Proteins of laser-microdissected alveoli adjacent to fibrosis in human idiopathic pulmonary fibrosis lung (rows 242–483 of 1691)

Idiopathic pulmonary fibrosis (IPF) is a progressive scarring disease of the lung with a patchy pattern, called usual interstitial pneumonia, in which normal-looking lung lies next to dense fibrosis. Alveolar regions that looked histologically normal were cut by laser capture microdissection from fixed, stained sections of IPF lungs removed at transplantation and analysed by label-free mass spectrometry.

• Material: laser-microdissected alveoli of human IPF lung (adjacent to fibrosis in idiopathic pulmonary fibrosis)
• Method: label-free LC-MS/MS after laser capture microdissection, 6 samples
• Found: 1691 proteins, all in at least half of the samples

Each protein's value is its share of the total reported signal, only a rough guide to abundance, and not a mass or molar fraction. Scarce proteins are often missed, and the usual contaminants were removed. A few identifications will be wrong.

HSPA1B/HSPA1A: 0.063%; RPL14: 0.062%; PRTN3: 0.062%; SERPINB1: 0.062%; SET/SETSIP: 0.062%; RPL23A: 0.061%; ARHGDIA: 0.061%; VCP: 0.061%; PHB1: 0.06%; VDAC2: 0.06%; PRDX4: 0.06%; SLC4A1: 0.06%; GLUD1/GLUD2: 0.059%; GNAI2: 0.059%; RPL6: 0.059%; RPN1: 0.058%; HSPE1: 0.058%; PSME1: 0.058%; H1-5: 0.058%; EIF4G1: 0.058%; HSPD1: 0.058%; RTN4: 0.058%; S100A10: 0.058%; ABCA3: 0.057%; PSMA3: 0.057%.
HECTD3: 0.057%, detected in 3 of 6; GPI: 0.057%; CSRP1: 0.057%; BLVRB: 0.056%; GDI2: 0.056%; RPS2: 0.056%; UQCRC1: 0.056%; CAPN1: 0.056%; RPL3: 0.055%; TAGLN: 0.055%; ACAD9: 0.055%; RPS5: 0.055%; DARS1: 0.055%; HSD17B10: 0.055%; UBA1: 0.055%; SUSD2: 0.055%; ARF1/ARF3: 0.055%; DDOST: 0.055%; SRSF1: 0.054%; RPL7A: 0.054%; ATP1A1: 0.054%; VPS35: 0.054%; RPL12: 0.054%; LAMP1: 0.054%; ACAT1: 0.054%.
TJP1: 0.054%; RPLP0/RPLP0P6: 0.053%; ANXA11: 0.053%; PARK7: 0.052%; SEPTIN11: 0.052%; CNDP2: 0.052%; TUBB4B: 0.052%, detected in 4 of 6; FBP1: 0.052%; ATP6V1A: 0.051%; SH3BGRL3: 0.051%; ACTR2: 0.051%; ACAA2: 0.051%; PGD: 0.051%; CD44: 0.051%, detected in 5 of 6; GOT2: 0.05%; TXNDC5: 0.05%; SNRPN/SNRPB: 0.05%; ACTR3: 0.05%; ARL6IP5: 0.05%; EIF4A1: 0.05%; FBLN5: 0.05%; VTN: 0.049%; RPL35A: 0.049%; HSPA9: 0.049%; SEPTIN9: 0.049%.
ILF2: 0.049%; APOA1: 0.048%; SQOR: 0.048%; CES1: 0.048%; SAMHD1: 0.048%; SND1: 0.048%; ARHGDIB: 0.048%; RPS26/RPS26P11: 0.047%, detected in 3 of 6; CLIC4: 0.047%; DLST: 0.047%; ALDH9A1: 0.047%; WDR1: 0.046%; CORO1C: 0.046%; RPN2: 0.046%; CS: 0.046%; MYLK: 0.046%; RPS11: 0.046%; XRCC6: 0.045%; ALDH1A1: 0.045%; SNRPD2: 0.045%; DYNC1H1: 0.045%; DHX9: 0.045%; KANK2: 0.045%; PPP6C: 0.044%, detected in 4 of 6; RPS14: 0.044%.
ERP44: 0.044%; RAB7A: 0.044%; SSR4: 0.044%; CCT4: 0.044%; LAP3: 0.044%; EMILIN1: 0.043%; NCL: 0.043%; VDAC1: 0.043%; IGKV3D-11/IGKV3-11: 0.043%, detected in 4 of 6; ELAVL1: 0.043%; SNRPE: 0.043%, detected in 5 of 6; ERH: 0.043%; ACADVL: 0.042%; COL18A1: 0.042%; CRIP2: 0.042%; RPL35: 0.042%; PSMA5: 0.042%; LMAN1: 0.042%; ZYX: 0.042%; RPLP2: 0.041%; MYH10: 0.041%; DBI: 0.041%; RPS10/RPS10P5: 0.041%; PDIA4: 0.04%; RPL19: 0.04%.
BGN: 0.04%; ATP5PO: 0.04%; NUCB1: 0.04%; IGHM: 0.04%; TGFBI: 0.04%; CAPNS1: 0.04%; XRCC5: 0.04%; CSTB: 0.04%; LASP1: 0.04%; PCBP2: 0.04%; DCXR: 0.039%; PSMD2: 0.039%; RAB1B: 0.039%; PGAM1: 0.039%; ATP2A2: 0.039%; AHCY: 0.039%; PCYOX1: 0.039%; RPL9: 0.039%; AKR1A1: 0.039%; BST2: 0.038%; KCTD12: 0.038%; PSMB1: 0.038%; RAN: 0.038%; CALR: 0.038%, detected in 5 of 6; RPS20: 0.038%.
PPA1: 0.038%; DSP: 0.038%; HK1: 0.038%; RPL11: 0.038%; IDH1: 0.037%; CCT2: 0.037%; G6PD: 0.036%; PODXL: 0.036%, detected in 5 of 6; CLTA: 0.036%; CCT3: 0.036%; SH3BGRL: 0.036%; RPS3A: 0.036%; IMMT: 0.036%; QDPR: 0.036%, detected in 5 of 6; AK2: 0.036%; LTA4H: 0.036%; EHD4: 0.036%; CD74: 0.036%; DPYSL3: 0.036%; TALDO1: 0.036%; SLC25A5: 0.036%; YWHAG: 0.036%; AGR3: 0.035%, detected in 5 of 6; DAD1: 0.035%; MCCC1: 0.035%, detected in 5 of 6.
PTBP1: 0.035%; MDH1: 0.035%; CA2: 0.035%; ECH1: 0.035%; RNASE3: 0.035%; LMNB2: 0.035%; SCARB2: 0.035%; RRBP1: 0.035%; PLS3: 0.035%; MMP9: 0.035%; PGRMC1: 0.035%; FBLN1: 0.035%; MACROH2A1: 0.034%; FSCN1: 0.034%; RPL27: 0.034%; CKAP4: 0.034%; SYNCRIP: 0.034%; PRELP: 0.034%; OGDH: 0.034%; CCT8: 0.034%; F13A1: 0.034%; JUP: 0.034%; SRSF7: 0.034%; SERPINB6: 0.034%; APMAP: 0.033%.
PSMA1: 0.033%; RBMX: 0.033%; RPL18A: 0.033%; YWHAQ: 0.033%; RPS23: 0.033%; ICAM1: 0.033%; HMGB1/HMGB1P1: 0.033%; CAPN2: 0.033%; MARCKS: 0.033%, detected in 5 of 6; APRT: 0.033%; HADHA: 0.032%; RPS24: 0.032%; LPCAT1: 0.032%; ILF3: 0.032%; GLIPR2: 0.032%, detected in 5 of 6; PDLIM1: 0.032%; SYNGR2: 0.032%; ABHD14B: 0.032%; NIPSNAP2: 0.032%; PSMA4: 0.032%; RPS8: 0.032%; TSPO: 0.032%, detected in 5 of 6; CLU: 0.032%; RALY: 0.032%; DES: 0.032%.
SPCS2: 0.031%; PLD3: 0.031%; PSMA6: 0.031%; DSTN: 0.031%; PSMB2: 0.031%; HLA-DQB1: 0.031%; ETFB: 0.031%; RPS12: 0.031%; CRYZ: 0.031%; GCA: 0.031%; CKB: 0.031%; PML: 0.031%; GNB1: 0.031%; SRI: 0.031%; ARPC1B: 0.031%; PSMA7: 0.031%; COX6C: 0.031%, detected in 5 of 6.